## Whole-cell proteome of Saccharomyces cerevisiae grown in SILAC minimal medium (rows 1–558 of 3348)

Baker's yeast cells auxotrophic for lysine and arginine were grown in glucose minimal medium with either normal or heavy-isotope lysine and arginine, and labelled with the uracil analogue 4-thiouracil. Some cultures were then briefly exposed to sorbic acid, a weak-acid food preservative that stresses cells by acidifying the cytoplasm. This total proteome serves as the background against which RNA-bound proteins in the same cells are judged, and it pools the treated and untreated cultures.

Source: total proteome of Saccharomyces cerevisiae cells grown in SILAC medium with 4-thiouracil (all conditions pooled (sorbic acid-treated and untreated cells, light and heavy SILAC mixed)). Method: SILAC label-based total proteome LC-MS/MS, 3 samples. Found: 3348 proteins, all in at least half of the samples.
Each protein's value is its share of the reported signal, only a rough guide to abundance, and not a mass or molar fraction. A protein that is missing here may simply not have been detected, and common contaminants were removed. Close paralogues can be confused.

| rank | gene | accession | abundance (%) |
| --- | --- | --- | --- |
| 1 | TDH3 | P00359 | 6.7 |
| 2 | PDC1 | P06169 | 5.2 |
| 3 | ENO2 | P00925 | 5.1 |
| 4 | TEF1 | P02994 | 3.5 |
| 5 | CDC19 | P00549 | 2.9 |
| 6 | PMA1 | P05030 | 2.1 |
| 7 | PGK1 | P00560 | 2 |
| 8 | ADH1 | P00330 | 1.8 |
| 9 | FBA1 | P14540 | 1.6 |
| 10 | YEF3 | P16521 | 1.4 |
| 11 | EFT1 | P32324 | 1.4 |
| 12 | SSA2 | P10592 | 1.1 |
| 13 | HSC82 | P15108 | 0.96 |
| 14 | SSB1 | P11484 | 0.93 |
| 15 | GPM1 | P00950 | 0.86 |
| 16 | FAS2 | P19097 | 0.8 |
| 17 | RPS3 | P05750 | 0.79 |
| 18 | FAS1 | P07149 | 0.77 |
| 19 | RPS0A | P32905 | 0.73 |
| 20 | LYS20 | P48570 | 0.72 |
| 21 | TPI1 | P00942 | 0.7 |
| 22 | RPL5 | P26321 | 0.66 |
| 23 | CPA2 | P03965 | 0.61 |
| 24 | ACC1 | Q00955 | 0.6 |
| 25 | MET6 | P05694 | 0.59 |
| 26 | RPL4A | P10664 | 0.57 |
| 27 | RPL3 | P14126 | 0.56 |
| 28 | LYS2 | P07702 | 0.56 |
| 29 | ASC1 | P38011 | 0.54 |
| 30 | RPP0 | P05317 | 0.54 |
| 31 | LYS1 | P38998 | 0.51 |
| 32 | RPS5 | P26783 | 0.49 |
| 33 | RPL8B | P29453 | 0.49 |
| 34 | RPS1B | P23248 | 0.48 |
| 35 | ALD6 | P54115 | 0.47 |
| 36 | OYE2 | Q03558 | 0.47 |
| 37 | RPS4B/RPS4A | P0CX36 | 0.46 |
| 38 | RPL7A | P05737 | 0.45 |
| 39 | ILV5 | P06168 | 0.44 |
| 40 | ACT1 | P60010 | 0.41 |
| 41 | GPP1 | P41277 | 0.39 |
| 42 | RPS11B/RPS11A | P0CX48 | 0.39 |
| 43 | RPS6B/RPS6A | P0CX38 | 0.38 |
| 44 | TIF1 | P10081 | 0.37 |
| 45 | RPL10 | P41805 | 0.36 |
| 46 | RPL2B/RPL2A | P0CX46 | 0.36 |
| 47 | RPS8B/RPS8A | P0CX40 | 0.36 |
| 48 | PGI1 | P12709 | 0.35 |
| 49 | SAH1 | P39954 | 0.34 |
| 50 | URA2 | P07259 | 0.32 |
| 51 | RPS18B/RPS18A | P0CX56 | 0.32 |
| 52 | TDH2 | P00358 | 0.32 |
| 53 | SSE1 | P32589 | 0.31 |
| 54 | RPL20B/RPL20A | P0CX24 | 0.31 |
| 55 | RPS2 | P25443 | 0.3 |
| 56 | HXK2 | P04807 | 0.3 |
| 57 | RPL17A | P05740 | 0.29 |
| 58 | GND1 | P38720 | 0.29 |
| 59 | LYS12 | P40495 | 0.29 |
| 60 | RPS17B/RPS17A | P14127 | 0.29 |
| 61 | RPL14A | P36105 | 0.28 |
| 62 | AHP1 | P38013 | 0.28 |
| 63 | RPS9B | P05755 | 0.27 |
| 64 | RPL27A/RPL27B | P0C2H6 | 0.27 |
| 65 | RPL13B | P40212 | 0.27 |
| 66 | RPL19B/RPL19A | P0CX83 | 0.26 |
| 67 | PSA1 | P41940 | 0.26 |
| 68 | RPL15A | P05748 | 0.26 |
| 69 | TKL1 | P23254 | 0.25 |
| 70 | PAB1 | P04147 | 0.25 |
| 71 | CYS3 | P31373 | 0.25 |
| 72 | BMH1 | P29311 | 0.25 |
| 73 | PFK1 | P16861 | 0.25 |
| 74 | RPL18B/RPL18A | P0CX50 | 0.24 |
| 75 | RPS20 | P38701 | 0.24 |
| 76 | RPS16B/RPS16A | P0CX52 | 0.24 |
| 77 | GDH1 | P07262 | 0.24 |
| 78 | VMA1 | P17255 | 0.24 |
| 79 | KAP123 | P40069 | 0.23 |
| 80 | SAM2 | P19358 | 0.23 |
| 81 | RPL1B/RPL1A | P0CX44 | 0.22 |
| 82 | SHM2 | P37291 | 0.22 |
| 83 | RPL25 | P04456 | 0.22 |
| 84 | ILS1 | P09436 | 0.22 |
| 85 | RPS19B/RPS19A | P07281 | 0.22 |
| 86 | RPS13 | P05756 | 0.21 |
| 87 | IPP1 | P00817 | 0.21 |
| 88 | TSA1 | P34760 | 0.21 |
| 89 | ACO2 | P39533 | 0.21 |
| 90 | RPS14B | P39516 | 0.2 |
| 91 | RPS7A | P26786 | 0.2 |
| 92 | TY1B-ER1 | Q03612 | 0.2 |
| 93 | RPL6B | P05739 | 0.2 |
| 94 | STM1 | P39015 | 0.19 |
| 95 | SCP160 | P06105 | 0.19 |
| 96 | RPL9A | P05738 | 0.19 |
| 97 | RPS22B/RPS22A | Q3E7Y3 | 0.19 |
| 98 | RPL21A | Q02753 | 0.19 |
| 99 | RPS12 | P48589 | 0.18 |
| 100 | PFK2 | P16862 | 0.18 |
| 101 | SSC1 | P0CS90 | 0.18 |
| 102 | CDC60 | P26637 | 0.18 |
| 103 | TEF4 | P36008 | 0.18 |
| 104 | RPS15 | Q01855 | 0.18 |
| 105 | RPS24B/RPS24A | P0CX32 | 0.17 |
| 106 | RPL11B/RPL11A | Q3E757 | 0.17 |
| 107 | HIS4 | P00815 | 0.17 |
| 108 | TAL1 | P15019 | 0.17 |
| 109 | TSL1 | P38427 | 0.17 |
| 110 | HOM2 | P13663 | 0.16 |
| 111 | GCV2 | P49095 | 0.16 |
| 112 | GUS1 | P46655 | 0.16 |
| 113 | PYC2 | P32327 | 0.16 |
| 114 | VMA2 | P16140 | 0.16 |
| 115 | RPL12B/RPL12A | P0CX54 | 0.16 |
| 116 | ADE6 | P38972 | 0.16 |
| 117 | CYS4 | P32582 | 0.15 |
| 118 | RPL28 | P02406 | 0.15 |
| 119 | RPL16A | P26784 | 0.15 |
| 120 | CPR1 | P14832 | 0.15 |
| 121 | CHC1 | P22137 | 0.15 |
| 122 | PET9 | P18239 | 0.15 |
| 123 | HOM6 | P31116 | 0.15 |
| 124 | EFB1 | P32471 | 0.15 |
| 125 | UBA1 | P22515 | 0.15 |
| 126 | RPS10A | Q08745 | 0.14 |
| 127 | HSP60 | P19882 | 0.14 |
| 128 | VAS1 | P07806 | 0.14 |
| 129 | ASN2 | P49090 | 0.14 |
| 130 | RPL35B/RPL35A | P0CX85 | 0.14 |
| 131 | SOD1 | P00445 | 0.14 |
| 132 | RPL26B | P53221 | 0.14 |
| 133 | POR1 | P04840 | 0.14 |
| 134 | RPS31/UBI4 | P05759 | 0.14 |
| 135 | AAT2 | P23542 | 0.14 |
| 136 | ACO1 | P19414 | 0.14 |
| 137 | TMA19 | P35691 | 0.14 |
| 138 | RPL24A | P04449 | 0.14 |
| 139 | ARO1 | P08566 | 0.13 |
| 140 | THR4 | P16120 | 0.13 |
| 141 | ADO1 | P47143 | 0.13 |
| 142 | TRP5 | P00931 | 0.13 |
| 143 | FKS1 | P38631 | 0.13 |
| 144 | BAT1 | P38891 | 0.13 |
| 145 | RPS25A/RPS25B | Q3E792 | 0.13 |
| 146 | PYK2 | P52489 | 0.13 |
| 147 | SSZ1 | P38788 | 0.13 |
| 148 | CDC48 | P25694 | 0.12 |
| 149 | RPL23B/RPL23A | P0CX42 | 0.12 |
| 150 | GCN1 | P33892 | 0.12 |
| 151 | OLA1 | P38219 | 0.12 |
| 152 | URA1 | P28272 | 0.12 |
| 153 | RPS26A | P39938 | 0.12 |
| 154 | RPL30 | P14120 | 0.12 |
| 155 | RPL16B | P26785 | 0.12 |
| 156 | RPL36B | O14455 | 0.12 |
| 157 | RPS27B/RPS27A | P38711 | 0.11 |
| 158 | LEU1 | P07264 | 0.11 |
| 159 | RPS23B/RPS23A | P0CX30 | 0.11 |
| 160 | LYS4 | P49367 | 0.11 |
| 161 | ATP2 | P00830 | 0.11 |
| 162 | ALA1 | P40825 | 0.11 |
| 163 | DPS1 | P04802 | 0.11 |
| 164 | GRS1 | P38088 | 0.11 |
| 165 | RPS21A | P0C0V8 | 0.11 |
| 166 | ARO8 | P53090 | 0.11 |
| 167 | ASN1 | P49089 | 0.11 |
| 168 | DED1 | P06634 | 0.11 |
| 169 | SSA1 | P10591 | 0.1 |
| 170 | GLT1 | Q12680 | 0.1 |
| 171 | SES1 | P07284 | 0.1 |
| 172 | HHF1 | P02309 | 0.1 |
| 173 | RPL43B/RPL43A | P0CX26 | 0.1 |
| 174 | HIS1 | P00498 | 0.1 |
| 175 | DLD3 | P39976 | 0.1 |
| 176 | ATP1 | P07251 | 0.1 |
| 177 | ARC1 | P46672 | 0.1 |
| 178 | ARG1 | P22768 | 0.099 |
| 179 | ACS2 | P52910 | 0.099 |
| 180 | RPL31A | P0C2H8 | 0.099 |
| 181 | GUA1 | P38625 | 0.098 |
| 182 | KRS1 | P15180 | 0.098 |
| 183 | STI1 | P15705 | 0.098 |
| 184 | HYP2 | P23301 | 0.097 |
| 185 | SEC53 | P07283 | 0.097 |
| 186 | RPL32 | P38061 | 0.095 |
| 187 | ARO2 | P28777 | 0.095 |
| 188 | NOP58 | Q12499 | 0.095 |
| 189 | ADE3 | P07245 | 0.092 |
| 190 | RPL34A/RPL34B | P87262 | 0.092 |
| 191 | IDP1 | P21954 | 0.091 |
| 192 | YDR341C | Q05506 | 0.09 |
| 193 | ENO1 | P00924 | 0.089 |
| 194 | RRP5 | Q05022 | 0.089 |
| 195 | ARO4 | P32449 | 0.088 |
| 196 | ERG10 | P41338 | 0.087 |
| 197 | PIL1 | P53252 | 0.086 |
| 198 | COP1 | P53622 | 0.086 |
| 199 | CLU1 | Q03690 | 0.085 |
| 200 | THS1 | P04801 | 0.084 |
| 201 | GSP1 | P32835 | 0.083 |
| 202 | YHR020W | P38708 | 0.082 |
| 203 | RNR4 | P49723 | 0.082 |
| 204 | RPL38 | P49167 | 0.081 |
| 205 | IMD3 | P50095 | 0.079 |
| 206 | SGT2 | Q12118 | 0.077 |
| 207 | GLN1 | P32288 | 0.077 |
| 208 | LEU4 | P06208 | 0.076 |
| 209 | ADE17 | P38009 | 0.075 |
| 210 | TYS1 | P36421 | 0.074 |
| 211 | ILV3 | P39522 | 0.074 |
| 212 | RPL6A | Q02326 | 0.074 |
| 213 | TRR1 | P29509 | 0.074 |
| 214 | RPA190 | P10964 | 0.073 |
| 215 | DED81 | P38707 | 0.073 |
| 216 | SPF1 | P39986 | 0.073 |
| 217 | NOP1 | P15646 | 0.073 |
| 218 | ADK1 | P07170 | 0.072 |
| 219 | ILV2 | P07342 | 0.072 |
| 220 | MRH1 | Q12117 | 0.072 |
| 221 | MIS1 | P09440 | 0.072 |
| 222 | RPG1 | P38249 | 0.071 |
| 223 | HTB2 | P02294 | 0.071 |
| 224 | HSP104 | P31539 | 0.07 |
| 225 | RPP2A | P05319 | 0.07 |
| 226 | YNL134C | P53912 | 0.07 |
| 227 | VMA5 | P31412 | 0.07 |
| 228 | SUB2 | Q07478 | 0.069 |
| 229 | NOP56 | Q12460 | 0.068 |
| 230 | RPL33B | P41056 | 0.068 |
| 231 | GLY1 | P37303 | 0.067 |
| 232 | BFR1 | P38934 | 0.067 |
| 233 | ADE57 | P07244 | 0.067 |
| 234 | RPP2B | P02400 | 0.067 |
| 235 | IDH2 | P28241 | 0.066 |
| 236 | LSP1 | Q12230 | 0.066 |
| 237 | YHB1 | P39676 | 0.066 |
| 238 | FUN12 | P39730 | 0.066 |
| 239 | CAR2 | P07991 | 0.066 |
| 240 | BGL2 | P15703 | 0.066 |
| 241 | RPS1A | P33442 | 0.065 |
| 242 | SER1 | P33330 | 0.065 |
| 243 | KAR2 | P16474 | 0.064 |
| 244 | SAM1 | P10659 | 0.064 |
| 245 | ERG20 | P08524 | 0.064 |
| 246 | UGP1 | P32861 | 0.063 |
| 247 | CTP1 | P38152 | 0.062 |
| 248 | VPH1 | P32563 | 0.061 |
| 249 | PDR5 | P33302 | 0.061 |
| 250 | RPN1 | P38764 | 0.061 |
| 251 | CAM1 | P29547 | 0.061 |
| 252 | YDJ1 | P25491 | 0.06 |
| 253 | GAS1 | P22146 | 0.06 |
| 254 | NEW1 | Q08972 | 0.059 |
| 255 | LYS21 | Q12122 | 0.058 |
| 256 | EGD2 | P38879 | 0.057 |
| 257 | GLN4 | P13188 | 0.057 |
| 258 | RPS28A | Q3E7X9 | 0.057 |
| 259 | FRS1 | P15624 | 0.057 |
| 260 | RPP1B | P10622 | 0.057 |
| 261 | TRP2 | P00899 | 0.057 |
| 262 | RPS7B | P48164 | 0.056 |
| 263 | ILV6 | P25605 | 0.056 |
| 264 | THR1 | P17423 | 0.055 |
| 265 | GVP36 | P40531 | 0.055 |
| 266 | VPS13 | Q07878 | 0.054 |
| 267 | ADH6 | Q04894 | 0.054 |
| 268 | ERG6 | P25087 | 0.054 |
| 269 | MES1 | P00958 | 0.053 |
| 270 | PDI1 | P17967 | 0.053 |
| 271 | PDA1 | P16387 | 0.053 |
| 272 | ADE12 | P80210 | 0.053 |
| 273 | CBF5 | P33322 | 0.053 |
| 274 | TIF3 | P34167 | 0.052 |
| 275 | PDB1 | P32473 | 0.052 |
| 276 | SPE3 | Q12074 | 0.052 |
| 277 | TIF4631 | P39935 | 0.05 |
| 278 | ZUO1 | P32527 | 0.05 |
| 279 | NSR1 | P27476 | 0.05 |
| 280 | COF1 | Q03048 | 0.049 |
| 281 | RPO21 | P04050 | 0.049 |
| 282 | ADH3 | P07246 | 0.049 |
| 283 | RTN1 | Q04947 | 0.049 |
| 284 | PMI40 | P29952 | 0.049 |
| 285 | YDL124W | Q07551 | 0.048 |
| 286 | ARB1 | P40024 | 0.048 |
| 287 | NPL3 | Q01560 | 0.048 |
| 288 | RPB2 | P08518 | 0.048 |
| 289 | ERG13 | P54839 | 0.047 |
| 290 | RPL22A | P05749 | 0.047 |
| 291 | RBG1 | P39729 | 0.047 |
| 292 | MIR1 | P23641 | 0.046 |
| 293 | QCR2 | P07257 | 0.046 |
| 294 | APE3 | P37302 | 0.046 |
| 295 | XRN1 | P22147 | 0.046 |
| 296 | SEC14 | P24280 | 0.046 |
| 297 | CDC33 | P07260 | 0.045 |
| 298 | RNR2 | P09938 | 0.045 |
| 299 | ARF2 | P19146 | 0.045 |
| 300 | VMA4 | P22203 | 0.045 |
| 301 | SAC6 | P32599 | 0.044 |
| 302 | SEC27 | P41811 | 0.044 |
| 303 | SSB2 | P40150 | 0.044 |
| 304 | FRS2 | P15625 | 0.044 |
| 305 | SEC21 | P32074 | 0.044 |
| 306 | APA1 | P16550 | 0.044 |
| 307 | RPS29A | P41057 | 0.043 |
| 308 | DUG1 | P43616 | 0.043 |
| 309 | TUB2 | P02557 | 0.043 |
| 310 | GCD11 | P32481 | 0.043 |
| 311 | PEP4 | P07267 | 0.042 |
| 312 | RPA135 | P22138 | 0.042 |
| 313 | SUP45 | P12385 | 0.042 |
| 314 | IDH1 | P28834 | 0.041 |
| 315 | GPD1 | Q00055 | 0.041 |
| 316 | GLK1 | P17709 | 0.041 |
| 317 | ZWF1 | P11412 | 0.041 |
| 318 | HTS1 | P07263 | 0.041 |
| 319 | YRB1 | P41920 | 0.04 |
| 320 | HUL4 | P40985 | 0.04 |
| 321 | EGD1 | Q02642 | 0.04 |
| 322 | GFA1 | P14742 | 0.04 |
| 323 | HTA2/HTA1 | P04912 | 0.04 |
| 324 | MDN1 | Q12019 | 0.04 |
| 325 | DYS1 | P38791 | 0.04 |
| 326 | LPD1 | P09624 | 0.039 |
| 327 | ALD4 | P46367 | 0.039 |
| 328 | ADE13 | Q05911 | 0.039 |
| 329 | FPR1 | P20081 | 0.039 |
| 330 | FAA1 | P30624 | 0.039 |
| 331 | CPA1 | P07258 | 0.038 |
| 332 | GRE2 | Q12068 | 0.038 |
| 333 | YMR226C | Q05016 | 0.038 |
| 334 | GET3 | Q12154 | 0.038 |
| 335 | NIP1 | P32497 | 0.037 |
| 336 | ILV1 | P00927 | 0.037 |
| 337 | LIA1 | P47120 | 0.037 |
| 338 | OLE1 | P21147 | 0.037 |
| 339 | URA7 | P28274 | 0.037 |
| 340 | CCT3 | P39077 | 0.037 |
| 341 | SEC31 | P38968 | 0.036 |
| 342 | SER3 | P40054 | 0.036 |
| 343 | MVD1 | P32377 | 0.036 |
| 344 | SCS2 | P40075 | 0.036 |
| 345 | SHM1 | P37292 | 0.036 |
| 346 | CPR6 | P53691 | 0.036 |
| 347 | TCB3 | Q03640 | 0.035 |
| 348 | CCT2 | P39076 | 0.035 |
| 349 | VPS1 | P21576 | 0.035 |
| 350 | CCT8 | P47079 | 0.035 |
| 351 | DBP2 | P24783 | 0.035 |
| 352 | MET5 | P47169 | 0.034 |
| 353 | ALD5 | P40047 | 0.034 |
| 354 | SPT16 | P32558 | 0.034 |
| 355 | ARG7 | Q04728 | 0.034 |
| 356 | RPP1A | P05318 | 0.034 |
| 357 | FUR1 | P18562 | 0.034 |
| 358 | PRT1 | P06103 | 0.034 |
| 359 | TIF34 | P40217 | 0.034 |
| 360 | HOM3 | P10869 | 0.034 |
| 361 | PRO2 | P54885 | 0.034 |
| 362 | RPL8A | P17076 | 0.034 |
| 363 | HXT3 | P32466 | 0.034 |
| 364 | RPL33A | P05744 | 0.033 |
| 365 | ARO3 | P14843 | 0.033 |
| 366 | ECM33 | P38248 | 0.033 |
| 367 | TDH1 | P00360 | 0.033 |
| 368 | TPS1 | Q00764 | 0.033 |
| 369 | SNU13 | P39990 | 0.033 |
| 370 | COR1 | P07256 | 0.032 |
| 371 | CIT1 | P00890 | 0.032 |
| 372 | SBP1 | P10080 | 0.032 |
| 373 | DPM1 | P14020 | 0.032 |
| 374 | HXK1 | P04806 | 0.031 |
| 375 | PHO88 | P38264 | 0.031 |
| 376 | MYO2 | P19524 | 0.031 |
| 377 | ABP1 | P15891 | 0.031 |
| 378 | CCT6 | P39079 | 0.031 |
| 379 | SEC61 | P32915 | 0.031 |
| 380 | SUI2 | P20459 | 0.031 |
| 381 | YHM2 | Q04013 | 0.03 |
| 382 | SEC23 | P15303 | 0.03 |
| 383 | LSC1 | P53598 | 0.03 |
| 384 | GUK1 | P15454 | 0.03 |
| 385 | TUF1 | P02992 | 0.03 |
| 386 | SPT6 | P23615 | 0.03 |
| 387 | SEC7 | P11075 | 0.03 |
| 388 | MMF1 | P40185 | 0.03 |
| 389 | PYC1 | P11154 | 0.03 |
| 390 | FPR3 | P38911 | 0.029 |
| 391 | SIS1 | P25294 | 0.029 |
| 392 | YMR315W | Q04869 | 0.029 |
| 393 | HRI1 | Q05905 | 0.029 |
| 394 | TIF5 | P38431 | 0.029 |
| 395 | LAM5 | P43560 | 0.029 |
| 396 | YMR099C | Q03161 | 0.029 |
| 397 | TCP1 | P12612 | 0.028 |
| 398 | VMA13 | P41807 | 0.028 |
| 399 | DAK1 | P54838 | 0.028 |
| 400 | SEC26 | P41810 | 0.028 |
| 401 | HSP26 | P15992 | 0.028 |
| 402 | ADE1 | P27616 | 0.027 |
| 403 | ERG9 | P29704 | 0.027 |
| 404 | WTM1 | Q12363 | 0.027 |
| 405 | MDH1 | P17505 | 0.027 |
| 406 | MAE1 | P36013 | 0.027 |
| 407 | APE2 | P32454 | 0.027 |
| 408 | ARA1 | P38115 | 0.027 |
| 409 | LAT1 | P12695 | 0.027 |
| 410 | GLC7 | P32598 | 0.027 |
| 411 | EDE1 | P34216 | 0.027 |
| 412 | CHO2 | P05374 | 0.027 |
| 413 | YRA1 | Q12159 | 0.027 |
| 414 | HSP82 | P02829 | 0.026 |
| 415 | TRX2 | P22803 | 0.026 |
| 416 | SEC13 | Q04491 | 0.026 |
| 417 | SUP35 | P05453 | 0.026 |
| 418 | ARG5,6 | Q01217 | 0.026 |
| 419 | RPN2 | P32565 | 0.026 |
| 420 | PRO3 | P32263 | 0.026 |
| 421 | ZEO1 | Q08245 | 0.025 |
| 422 | RPL39 | P04650 | 0.025 |
| 423 | PYP1 | P53981 | 0.025 |
| 424 | RIB4 | P50861 | 0.025 |
| 425 | GRE3 | P38715 | 0.025 |
| 426 | UTP10 | P42945 | 0.025 |
| 427 | CCT5 | P40413 | 0.025 |
| 428 | SRO9 | P25567 | 0.025 |
| 429 | URA4 | P20051 | 0.025 |
| 430 | PST2 | Q12335 | 0.025 |
| 431 | SAC1 | P32368 | 0.024 |
| 432 | RPL42B/RPL42A | P0CX28 | 0.024 |
| 433 | NUM1 | Q00402 | 0.024 |
| 434 | MBF1 | O14467 | 0.024 |
| 435 | VMA6 | P32366 | 0.024 |
| 436 | YNL247W | P53852 | 0.024 |
| 437 | SEC24 | P40482 | 0.024 |
| 438 | CAR1 | P00812 | 0.024 |
| 439 | CCT4 | P39078 | 0.024 |
| 440 | TOM70 | P07213 | 0.024 |
| 441 | PAN1 | P32521 | 0.024 |
| 442 | SSH1 | P38353 | 0.024 |
| 443 | RPC40 | P07703 | 0.023 |
| 444 | PMT1 | P33775 | 0.023 |
| 445 | PMT2 | P31382 | 0.023 |
| 446 | GDI1 | P39958 | 0.022 |
| 447 | SAM4 | Q08985 | 0.022 |
| 448 | IKI3 | Q06706 | 0.022 |
| 449 | KGD1 | P20967 | 0.022 |
| 450 | CRM1 | P30822 | 0.022 |
| 451 | SAR1 | P20606 | 0.022 |
| 452 | SKI3 | P17883 | 0.021 |
| 453 | GLR1 | P41921 | 0.021 |
| 454 | HIS7 | P33734 | 0.021 |
| 455 | GAS5 | Q08193 | 0.021 |
| 456 | BBC1 | P47068 | 0.021 |
| 457 | PMR1 | P13586 | 0.021 |
| 458 | RPS30B/RPS30A | P0CX34 | 0.021 |
| 459 | SPT5 | P27692 | 0.021 |
| 460 | BMH2 | P34730 | 0.021 |
| 461 | URA5 | P13298 | 0.021 |
| 462 | EHT1 | P38295 | 0.02 |
| 463 | YPR1 | Q12458 | 0.02 |
| 464 | KAP95 | Q06142 | 0.02 |
| 465 | RAS2 | P01120 | 0.02 |
| 466 | NCL1 | P38205 | 0.02 |
| 467 | UTP22 | P53254 | 0.02 |
| 468 | PAA1 | Q12447 | 0.02 |
| 469 | KES1 | P35844 | 0.02 |
| 470 | SHB17 | P36136 | 0.02 |
| 471 | KRE33 | P53914 | 0.02 |
| 472 | CCT7 | P42943 | 0.02 |
| 473 | TOM40 | P23644 | 0.02 |
| 474 | TUB1 | P09733 | 0.02 |
| 475 | UTP20 | P35194 | 0.02 |
| 476 | VTC4 | P47075 | 0.02 |
| 477 | TRP3 | P00937 | 0.019 |
| 478 | RNA1 | P11745 | 0.019 |
| 479 | RLI1 | Q03195 | 0.019 |
| 480 | PDX3 | P38075 | 0.019 |
| 481 | RNR1 | P21524 | 0.019 |
| 482 | AHA1 | Q12449 | 0.019 |
| 483 | TCB1 | Q12466 | 0.019 |
| 484 | IST2 | P38250 | 0.019 |
| 485 | YPL225W | Q08971 | 0.019 |
| 486 | SEC4 | P07560 | 0.019 |
| 487 | WRS1 | Q12109 | 0.019 |
| 488 | PRE5 | P40302 | 0.019 |
| 489 | DHH1 | P39517 | 0.019 |
| 490 | RRP12 | Q12754 | 0.019 |
| 491 | FUM1 | P08417 | 0.019 |
| 492 | MAP1 | Q01662 | 0.019 |
| 493 | NAP1 | P25293 | 0.019 |
| 494 | CDS1 | P38221 | 0.019 |
| 495 | RPL4B | P49626 | 0.019 |
| 496 | OPI3 | P05375 | 0.019 |
| 497 | SRV2 | P17555 | 0.019 |
| 498 | UBC4 | P15731 | 0.019 |
| 499 | SRP1 | Q02821 | 0.019 |
| 500 | ADE4 | P04046 | 0.018 |
| 501 | POL32 | P47110 | 0.018 |
| 502 | YKT6 | P36015 | 0.018 |
| 503 | ARP2 | P32381 | 0.018 |
| 504 | YPT1 | P01123 | 0.018 |
| 505 | PRE10 | P21242 | 0.018 |
| 506 | RPT1 | P33299 | 0.018 |
| 507 | NDE1 | P40215 | 0.018 |
| 508 | NCP1 | P16603 | 0.018 |
| 509 | RPN7 | Q06103 | 0.018 |
| 510 | SCL1 | P21243 | 0.018 |
| 511 | BDH1 | P39714 | 0.018 |
| 512 | RPN9 | Q04062 | 0.018 |
| 513 | HXT1 | P32465 | 0.017 |
| 514 | NPT1 | P39683 | 0.017 |
| 515 | ARC35 | P53731 | 0.017 |
| 516 | HAS1 | Q03532 | 0.017 |
| 517 | HIS5 | P07172 | 0.017 |
| 518 | ARC40 | P38328 | 0.017 |
| 519 | TPM1 | P17536 | 0.017 |
| 520 | RVB1 | Q03940 | 0.017 |
| 521 | FRD1 | P32614 | 0.017 |
| 522 | TOM1 | Q03280 | 0.017 |
| 523 | YNR021W | P53723 | 0.017 |
| 524 | GGC1 | P38988 | 0.017 |
| 525 | GSF2 | Q04697 | 0.017 |
| 526 | NTF2 | P33331 | 0.017 |
| 527 | ITR1 | P30605 | 0.017 |
| 528 | RHO1 | P06780 | 0.017 |
| 529 | RPL24B | P24000 | 0.017 |
| 530 | MAK21 | Q12176 | 0.016 |
| 531 | PRP43 | P53131 | 0.016 |
| 532 | PUP2 | P32379 | 0.016 |
| 533 | YCP4 | P25349 | 0.016 |
| 534 | RPT5 | P33297 | 0.016 |
| 535 | ASP1 | P38986 | 0.016 |
| 536 | CBR1 | P38626 | 0.016 |
| 537 | BAT2 | P47176 | 0.016 |
| 538 | GPP2 | P40106 | 0.016 |
| 539 | ECM29 | P38737 | 0.016 |
| 540 | RPN5 | Q12250 | 0.016 |
| 541 | SUI3 | P09064 | 0.016 |
| 542 | YNK1 | P36010 | 0.016 |
| 543 | ARP3 | P47117 | 0.016 |
| 544 | ADE16 | P54113 | 0.016 |
| 545 | SOL3 | P38858 | 0.016 |
| 546 | TIF35 | Q04067 | 0.016 |
| 547 | GIS2 | P53849 | 0.016 |
| 548 | GCV3 | P39726 | 0.015 |
| 549 | LSC2 | P53312 | 0.015 |
| 550 | YOP1 | Q12402 | 0.015 |
| 551 | ARF1 | P11076 | 0.015 |
| 552 | TPD3 | P31383 | 0.015 |
| 553 | ARI1 | P53111 | 0.015 |
| 554 | PDP3 | Q06188 | 0.015 |
| 555 | RPS29B | P41058 | 0.015 |
| 556 | ODC2 | Q99297 | 0.015 |
| 557 | HEM15 | P16622 | 0.015 |
| 558 | MYO5 | Q04439 | 0.015 |

Glycolytic and fermentative enzymes dominate the top, led by glyceraldehyde-3-phosphate dehydrogenase (TDH3), pyruvate decarboxylase (PDC1) and enolase (ENO2), as expected for yeast fermenting glucose. Translation elongation factors, cytosolic chaperones and many ribosomal proteins follow. The values are each protein's percentage share of the total proteome, not absolute amounts. Because sorbic-acid-treated and untreated cells are pooled, this list describes growing yeast in general rather than either condition alone.